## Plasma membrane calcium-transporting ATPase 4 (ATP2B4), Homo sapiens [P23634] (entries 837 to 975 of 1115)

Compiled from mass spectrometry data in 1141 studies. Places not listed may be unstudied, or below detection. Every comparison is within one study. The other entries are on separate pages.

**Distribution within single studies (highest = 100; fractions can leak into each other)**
- HPAC cells 100, MIA PaCa-2 cells 63, AsPC-1 cells 57, Panc 10.05 cells 24, down to SW1990 cells 20
- GAMG cells 100, LNCaP cells 99, A549 cells 71, Jurkat cells 66, down to RKO cells 10
- SNU-387 cells 100, HLF cells 28, PH5CH-LTm cells 19, SNU-182 cells 18, down to HuH-1 cells 1
- GIN31 cells 100, astrocytes 35, GIN8 cells 29, GIN28 cells 25
- pancreatic stellate cells 100
- KURAMOCHI cells 100, SK-OV-3 cells 25, OVSAHO cells 21, NIH:OVCAR-3 cells 14, down to A2780 cells 3
- fractions of neural stem cells: nucleus 100, whole 65, cytosol 40
- fractions of DiFi cells: extracellular vesicles 100, heavy extracellular vesicles 9
- MCF-12F cells mitochondria 100, MDA-MB-231 cells mitochondria 8, T47D cells mitochondria 6
- MOLM-16 cells 100, NOMO-1 cells 67, K562 cells 34
- BT-549 cells 100, MCF10A cells 41, MDA-MB-231 cells 24

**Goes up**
- 6 Gy irradiation (48 h) vs untreated, in PBRM1 knockout cells — human 1BR3-hTERT immortalized fibroblasts — 1.5x (n=2)
- vemurafenib (24 h) vs untreated — human A375 melanoma cells — 1.6x (n=3)
- dexamethasone (1 µM, 48 h) vs untreated — human A549 lung adenocarcinoma cells — 3.7x (n=4)
- 3D culture vs 2D adherent culture, control shGFP cells — human A673 Ewing sarcoma cells — 1.4x (n=3)
- second-passage xenograft vs primary sample — FACS-purified hCD45+ hCD33+ leukemic blasts from acute myeloid leukemia — 2.2x (n=5)
- osteogenic induction for 14 days vs growth medium (day 0), mock control cells — human ASC/TERT1 adipose-derived mesenchymal stem cells carrying an empty vector — 2.3x (n=3)
- paraquat (100 µM, 24 h) vs untreated — primary human brain microvascular endothelial cells — 1.7x (n=3)
- BT-549 triple-negative breast cancer cells vs non-tumorigenic MCF-10A cells — human BT-549 breast cancer cells vs human MCF-10A breast epithelial cells — 2.5x (n=9)
- TWS119 (7 µmol/L) vs DMSO — chronically stimulated human primary CD8+ T cells expanded in culture — 1.6x (n=3)
- day 43 vs day 0 of differentiation — human cerebral organoids derived from stem cells — 1.5x (n=4)
- day 70 vs day 0 of differentiation — human cerebral organoids derived from stem cells — 1.8x (n=4)
- day 120 vs day 0 of differentiation — human cerebral organoids derived from stem cells — 1.8x (n=4)
- differentiated cells vs stem cells — differentiated epithelial cells of human colon organoids grown in vitro vs stem cells of human colon organoids grown in vitro — 1.8x (n=3)
- cortical organoids (IDMA medium) vs undifferentiated iPSCs — 10-week cortical organoids differentiated from human induced pluripotent stem cells vs human induced pluripotent stem cells (UCLiOO017-A-1 line) — 25x (n=3)
- cortical organoids (BrainPhys medium) vs undifferentiated iPSCs — 10-week cortical organoids differentiated from human induced pluripotent stem cells vs human induced pluripotent stem cells (UCLiOO017-A-1 line) — 18x (n=3)
- STM METTL3 inhibitor vs DMSO — cultured human cells — 1.4x (n=4)
- 14 days of differentiation (PBS) vs undifferentiated — human neural stem cells differentiated in culture for 14 days vs human neural stem cells in culture — 2.8x (n=3)
- 30 days of differentiation vs undifferentiated stem cells — human neocortex-derived neuroepithelial stem cell cultures — 3.1x (n=3)
- 60 days of differentiation vs undifferentiated stem cells — human neocortex-derived neuroepithelial stem cell cultures — 4.8x (n=3)
- 90 days of differentiation vs undifferentiated stem cells — human neocortex-derived neuroepithelial stem cell cultures — 3.9x (n=3)
- 120 days of differentiation vs undifferentiated stem cells — human neocortex-derived neuroepithelial stem cell cultures — 3.2x (n=2)
- rosiglitazone vs solvent control — adipocytes differentiated in culture from stromal vascular fraction cells of human subcutaneous adipose tissue — 1.7x (n=7)
- embryoid body differentiation vs undifferentiated stem cells — embryoid bodies differentiated from human H9 embryonic stem cells vs human H9 embryonic stem cells — 1.4x (n=3)
- embryoid body differentiation vs undifferentiated stem cells — embryoid bodies differentiated from human HS980 embryonic stem cells vs human HS980 embryonic stem cells — 2.6x (n=3)
- active eosinophilic esophagitis vs controls without active disease — esophageal biopsies from people — 1.9x (n=15)
- neoplastic parenchyma vs histologically healthy acinar parenchyma — microdissected parenchymal regions of pancreas from pancreatic ductal adenocarcinoma patients — 1.6x (n=9)
- hydrocortisone (2.75 µM, 48 h) vs vehicle — human H1944 lung adenocarcinoma cells grown after hormone deprivation — 1.9x (n=3)
- BRG1 knockout after 8 months vs early time point — human HCT116 colorectal cancer cells — 1.4x (n=2)
- SMARCA4 knockdown vs control — human HDMB03 Group 3 medulloblastoma cells — 1.9x (n=4)
- MRPS27 knockout vs wild type — human HEK293 cells — 4x (n=4)
- MRPS31 knockout vs wild type — human HEK293 cells — 2.3x (n=4)
- ATP5F1B knockout vs wild type — human HEK293 cells — 1.8x (n=3)
- LYSET knockout vs wild type — lysosomes purified from human HEK293T cells — 3.8x (n=3)
- middle-dose deoxynivalenol vs DMSO vehicle — differentiated human HepaRG hepatocyte-like cells — 1.5x (n=4)
- high-dose deoxynivalenol vs DMSO vehicle — differentiated human HepaRG hepatocyte-like cells — 1.8x (n=4)
- day 12 of hepatogenic differentiation vs day 0 undifferentiated — human induced pluripotent stem cells undergoing hepatogenic differentiation — 5.3x (n=4)
- day 12 of HC3X differentiation vs day 0 undifferentiated — human induced pluripotent stem cells undergoing hepatogenic differentiation — 5.6x (n=4)
- day 20 of HC3X differentiation vs day 0 undifferentiated — human induced pluripotent stem cells undergoing hepatogenic differentiation — 9.4x (n=4)
- serum-free substitute vs fetal bovine serum at seeding, 1 week culture — 3D spheroids of primary human hepatocytes — 2.6x (n=4)
- serum-free substitute vs fetal bovine serum at seeding, 2 weeks culture — 3D spheroids of primary human hepatocytes — 1.9x (n=4)
- simvastatin (25 µM, 48 h) vs vehicle control — human HepG2 cells — quantified only in simvastatin (n=3, technical repeats)
- Torin2 (24 h) vs DMSO — human HMC3 microglial cells — 1.5x (n=3)
- PHD2 and GSTP1 double knockout vs control — human HT29 colorectal cancer cells — 1.9x (n=3)
- induced hepatocytes vs iPSCs, both control — induced hepatocytes differentiated from human iPSCs in culture vs human induced pluripotent stem cells — 4.6x (n=5)
- Ngn2-induced neurons (18 days) vs hiPSCs — human hiPSC-derived Ngn2-induced neurons vs human hiPSCs — 14x (n=2)
- day 2 vs day 0 of neuronal differentiation — H9 human embryonic stem cells differentiating into induced neurons by NGN2 induction — 1.9x (n=2)
- day 4 vs day 0 of neuronal differentiation — H9 human embryonic stem cells differentiating into induced neurons by NGN2 induction — 2.3x (n=2)
- day 6 vs day 0 of neuronal differentiation — H9 human embryonic stem cells differentiating into induced neurons by NGN2 induction — 2x (n=2)
- day 8 vs day 0 of neuronal differentiation — H9 human embryonic stem cells differentiating into induced neurons by NGN2 induction — 1.6x (n=2); this study has 2 more such comparisons
- day 15 vs day 9 of differentiation — human iPSC-derived NGN2-induced glial-free excitatory neurons (igNeurons) differentiated from iPSCs — 5x (n=3)
- day 21 vs day 15 of differentiation — human iPSC-derived NGN2-induced glial-free excitatory neurons (igNeurons) differentiated from iPSCs — 2.2x (n=3)
- day 40 neurons vs undifferentiated iPSCs — human iPSC-derived NGN2-induced glial-free excitatory neurons (igNeurons) differentiated from iPSCs — 46x (n=3)
- day 7 of neuronal induction vs undifferentiated iPSCs — human iPSC-derived cells carrying doxycycline-inducible NGN2, cultured feeder-free — 5.4x (n=3)
- day 14 of neuronal induction vs undifferentiated iPSCs — human iPSC-derived cells carrying doxycycline-inducible NGN2, cultured feeder-free — 6.5x (n=3)
- pro-fibrotic conditions (no bFGF, higher seeding density) vs control (bFGF) — decellularized extracellular matrix deposited by iPSC-derived cardiac fibroblasts — 2.4x (n=3)
- day 60 vs day 5 of maturation, wild type — human iPSC-derived cardiomyocytes — 5.1x (n=3)
- day 60 vs day 5 of maturation, cTnC D65A mutant — human iPSC-derived cardiomyocytes — 2.5x (n=3)
- iPSC-derived endothelial cells (day 21) vs undifferentiated iPSCs — human iPSC-derived endothelial cells vs human induced pluripotent stem cells — 4.1x (n=3)
- day 17 of differentiation vs day 0 — human induced pluripotent stem cells differentiated into keratinocytes in culture — 5.7x (n=5)
- day 28 of neuronal differentiation vs undifferentiated iPSCs — human KOLF2.1J iPSCs differentiated into neurons in culture — 2.3x (n=5)
- day 3 vs day 0 of doxycycline-induced NGN3 differentiation — human NGN3-inducible iPSC-derived neurons (NGN3m line) differentiated in culture — 2.3x (n=3)
- day 5 vs day 0 of doxycycline-induced NGN3 differentiation — human NGN3-inducible iPSC-derived neurons (NGN3m line) differentiated in culture — 9.3x (n=3)
- day 5 vs day 3 of doxycycline-induced NGN3 differentiation — human NGN3-inducible iPSC-derived neurons (NGN3m line) differentiated in culture — 3.7x (n=3)
- day 4 of differentiation vs day 0 iPSCs — human Ff-I01 iPSCs differentiated into hepatocyte-like cells in 2D culture — 2x (n=2)
- day 7 of differentiation vs day 0 iPSCs — human Ff-I01 iPSCs differentiated into hepatocyte-like cells in 2D culture — 1.3x (n=3)
- day 9 of differentiation vs day 0 iPSCs — human Ff-I01 iPSCs differentiated into hepatocyte-like cells in 2D culture — 1.8x (n=3)
- day 11 of differentiation vs day 0 iPSCs — human Ff-I01 iPSCs differentiated into hepatocyte-like cells in 2D culture — 2.1x (n=3); this study has 3 more such comparisons
- pitavastatin (24 h) vs DMSO, in BRAF-inhibitor resistant cells — human K029A melanoma cells — 1.7x (n=3)
- pitavastatin (24 h) vs DMSO, in LacZ-expressing cells — chronically BRAF-inhibitor adapted human K029A melanoma cells — 1.8x (n=3)
- hepatocellular carcinoma tumor vs adjacent non-tumor tissue — liver tissue from patients with hepatocellular carcinoma — 1.6x (n=124)
- hepatocellular carcinoma tumor vs adjacent non-tumorous liver — immune cell-depleted cell pellets (tumor, hepatocyte and stromal cells) from liver tissue of patients with hepatocellular carcinoma — 1.7x (n=29)
- day 15 of differentiation vs day 0, wild type — human LUHMES cells differentiated towards neurons in culture — 5.8x (n=3)
- palbociclib (7 days) vs DMSO, in serum-containing medium — human MDA-MB-231 breast cancer cells — 2.3x (n=2)
- palbociclib (7 days) vs DMSO, serum-free medium for the last 24 h — human MDA-MB-231 breast cancer cells — 1.6x (n=3)
- radioresistant vs parental (radiosensitive) — human MDA-MB-231 triple-negative breast cancer cells — 1.9x (n=3)
- day 2 vs day 0 of adipogenic induction, no inhibitor — human mesenchymal stem cells during induced adipogenic differentiation — 1.9x (n=3)
- pomalidomide (24 h) vs DMSO — human MM.1S multiple myeloma cells — 1.4x (n=2)
- YKL-06-102 (24 h) vs DMSO — human MM.1S multiple myeloma cells — 1.6x (n=2)
- E14 (1 µM, 18 h) vs DMSO — human MM.1S multiple myeloma cells — 3.9x (n=4)
- 100 nM crenolanib vs DMSO control — extracellular vesicles secreted by human MOLM-14 acute myeloid leukemia cells — 1.5x (n=3)
- 10 nM crenolanib plus 50 nM HPI-1 vs DMSO control — extracellular vesicles secreted by human MOLM-14 acute myeloid leukemia cells — 1.4x (n=3)
- M1 polarization (LPS + IFN-gamma) vs M2 polarization (IL-4 + IL-13) — in vitro polarized macrophages derived from blood monocytes of healthy donors — 2.1x (n=3)
- BCL2 inhibitor (72 h) vs DMSO — human high-grade serous ovarian cancer cells — 1.8x (n=3)
- MEK inhibitor (72 h) vs DMSO — human high-grade serous ovarian cancer cells — 1.7x (n=3)
- RMC-7977 (168 h) vs DMSO — human PANC-1 pancreatic cancer cells — 1.8x (n=3)
- sotorasib (5 days) vs DMSO — human pancreatic ductal adenocarcinoma cells — 1.6x (n=3)
- 5 uM brequinar (24 h) vs DMSO — human PaTu-8902 pancreatic cancer cells — 1.3x (n=3)
- 500 nM brequinar (7 days) vs DMSO — human PaTu-8902 pancreatic cancer cells — 1.9x (n=3)
- 5 uM brequinar (7 days) vs DMSO — human PaTu-8902 pancreatic cancer cells — 1.7x (n=3)
- 5 uM brequinar (24 h) vs DMSO — human PaTu-8988T pancreatic cancer cells — 1.5x (n=3)
- blood frozen at -80 °C for 21 days vs fresh, extruded vesicles — erythrocyte membrane vesicles extruded from ghosts of human donor erythrocytes — 3.8x (n=3)
- blood frozen at -80 °C for 21 days vs fresh, ultracentrifuged vesicles — erythrocyte membrane vesicles from human donor erythrocytes, purified by ultracentrifugation on a citrate cushion — 9.7x (n=3)
- day 3 vs day 0 of neuronal induction, 2D culture — human ReNcell neural stem cells differentiated into neurons — 3.5x (n=2)
- day 8 vs day 0 of neuronal induction, 2D culture — human ReNcell neural stem cells differentiated into neurons — 6.3x (n=2)
- day 18 vs day 0 of neuronal induction, 2D culture — human ReNcell neural stem cells differentiated into neurons — 5.6x (n=2)
- day 3 vs day 0 of neuronal induction, 3D culture — human ReNcell neural stem cells differentiated into neurons — 2.8x (n=2); this study has 2 more such comparisons
- vemurafenib-resistant vs vemurafenib-sensitive parental cells — human RKO colon carcinoma cells — 3.1x (n=7)
- CTCF degradation by IAA (48 h) vs untreated — human SEM B-cell acute lymphoblastic leukemia cells carrying an auxin-inducible degron on CTCF — 1.4x (n=3)
- differentiated vs undifferentiated, wild type — human SH-SY5Y neuroblastoma cells — 2.2x (n=3)
- heterozygous USP7 knockout vs wild type, undifferentiated — human SH-SY5Y neuroblastoma cells — 1.6x (n=3)
- FT671 vs DMSO, undifferentiated — human SH-SY5Y neuroblastoma cells — 2.3x (n=3)
- retinoic acid in 10% FBS for 6 days vs undifferentiated — human SH-SY5Y neuroblastoma cells — 3.8x (n=3)
- retinoic acid then retinoic acid plus TPA in 10% FBS for 6 days vs undifferentiated — human SH-SY5Y neuroblastoma cells — 2.5x (n=3)
- retinoic acid in 3% FBS for 6 days vs undifferentiated — human SH-SY5Y neuroblastoma cells — 2.7x (n=3)
- 2 days after wounding vs 1 day after wounding — full-thickness skin biopsies from leg wounds of healthy older adults — 1.3x (n=14)
- leiomyosarcoma vs undifferentiated pleomorphic sarcoma — formalin-fixed paraffin-embedded soft tissue sarcoma tumours from patients — 1.5x (n=10)
- EZH2 inhibitor vs DMSO — human SU-DHL-6 diffuse large B cell lymphoma cells — 1.7x (n=4)
- DOT1L inhibitor plus EZH2 inhibitor vs DMSO — human SU-DHL-6 diffuse large B cell lymphoma cells — 1.7x (n=4)
- MZ1-resistant vs parental — human SUM159 breast cancer cells — 1.6x (n=4)
- hypoxia vs normoxia, both at pH 6.4 — human SW1222 colorectal cancer cells — 1.7x (n=3)
- acidic pH 6.4 vs pH 7.4, both in hypoxia — human SW1222 colorectal cancer cells — 1.5x (n=3)
- Sertoli cell only syndrome vs obstructive azoospermia with normal spermatogenesis — formalin-fixed paraffin-embedded testis biopsies from men with azoospermia — 1.5x (n=9)
- TNF plus cycloheximide (4 h) vs before treatment — culture supernatant of human THP-1 cells — quantified only in 4 h (n=4)
- TNF plus cycloheximide (24 h) vs before treatment — culture supernatant of human THP-1 cells — quantified only in 24 h (n=4)
- 2% DMSO vs N2B27 medium without DMSO — human naive pluripotent stem cells differentiated in 2D culture toward trophectoderm — 2x
- TBXT-inhibiting DARPin D4 vs control DARPin E3_5, both with non-targeting sgRNA — human UM-Chor1 chordoma cells expressing Cas9 — 2.2x (n=3)
- TBXT-inhibiting DARPin D4 vs control DARPin E3_5, both with IGFBP3 knockout — human UM-Chor1 chordoma cells expressing Cas9 — 2.3x (n=3)
- 1 nM R1881 for 28 h vs DMSO — human VCaP prostate cancer cells after 2 days in hormone-deprived medium — 1.6x (n=3)
- TA shRNA knockdown vs no knockdown, both with doxycycline for 9 days — human WaGa Merkel cell carcinoma cells — 2.1x (n=3)
- TA shRNA knockdown vs wild type (10 days) — human WaGa Merkel cell carcinoma cells — 1.8x (n=3)
- aging vs control — human WI-38 fibroblast cells — 2.9x

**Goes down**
- CR-1-31-B (10 nM, 36 h) vs DMSO — human A375 melanoma cells — 1.9x (n=4)
- CR-1-31-B (10 nM, 36 h) vs DMSO — BRAF-inhibitor-resistant human A375R melanoma cells selected with PLX4032 — 2x (n=4)
- EBV infection (2 days) vs uninfected — primary B cells isolated from human peripheral blood and cultured — 2x (n=3)
- EBV infection (4 days) vs uninfected — primary B cells isolated from human peripheral blood and cultured — 1.4x (n=3)
- triple-negative breast tumor vs matched adjacent non-tumor tissue — surgically resected breast tissue from patients with triple-negative breast cancer — 2.1x (n=9)
- ancestral SARS-CoV-2 (7 days) vs UV-inactivated ancestral virus — human Calu-3 lung adenocarcinoma cells — 1.3x (n=3)
- ancestral SARS-CoV-2 (7 days) vs not infected — human Calu-3 lung adenocarcinoma cells — 1.4x (n=3)